**Integrator co-purification with a second disease-mutant versus wild-type FLAG-IntS13 in Drosophila S2 cells**

IntS13 (Asunder in flies) is a subunit of the Integrator complex, which regulates RNA polymerase II transcription termination. A second patient-derived INTS13 mutation, linked to a recessive ciliopathy, was modelled in the fly orthologue. It was expressed as a copper-inducible FLAG-tagged protein in S2 cells. Nuclear anti-FLAG purifications from this line were compared with those from cells expressing wild-type FLAG-IntS13.

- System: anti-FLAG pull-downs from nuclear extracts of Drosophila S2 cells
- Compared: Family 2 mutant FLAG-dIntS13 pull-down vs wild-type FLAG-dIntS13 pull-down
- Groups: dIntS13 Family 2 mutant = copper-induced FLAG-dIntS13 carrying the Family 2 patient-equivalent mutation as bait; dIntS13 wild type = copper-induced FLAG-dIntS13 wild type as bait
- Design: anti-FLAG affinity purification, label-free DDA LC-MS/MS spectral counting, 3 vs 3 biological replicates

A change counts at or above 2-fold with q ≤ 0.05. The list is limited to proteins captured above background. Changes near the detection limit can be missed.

Of 1511 proteins tested, none was higher and 8 lower in “dIntS13 Family 2 mutant” than in “dIntS13 wild type”.

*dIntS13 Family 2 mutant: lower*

| gene | name | fold | same direction in | q |
| --- | --- | --- | --- | --- |
| IntS11 | Integrator complex subunit 11 | 2.6x | 3/3 | 0.03 |
| IntS4 | Integrator complex subunit 4 | 2.5x | 3/3 | 0.03 |
| Hsp27 | Heat shock protein 27 | 2.3x | 3/3 | 0.03 |
| IntS2 | Integrator complex subunit 2 | 2.3x | 3/3 | 0.03 |
| defl | Integrator complex subunit 7 | 2.3x | 3/3 | 0.03 |
| IntS9 | Integrator complex subunit 9 | 2.2x | 3/3 | 0.03 |
| IntS3 | Integrator complex subunit 3 | 2.1x | 3/3 | 0.03 |

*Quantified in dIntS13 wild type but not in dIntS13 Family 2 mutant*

| gene name | name | replicates detected |
| --- | --- | --- |
| Dis3-RA | FI19082p1 | 3/3 |

Fewer proteins fall and by smaller margins than would be expected for complete loss of the complex. Those reduced include the cleavage-module subunits IntS4, IntS9 and IntS11, together with IntS2, IntS3 and IntS7, the last listed under its fly name defl. This pattern fits a partial weakening of Integrator assembly by this mutation.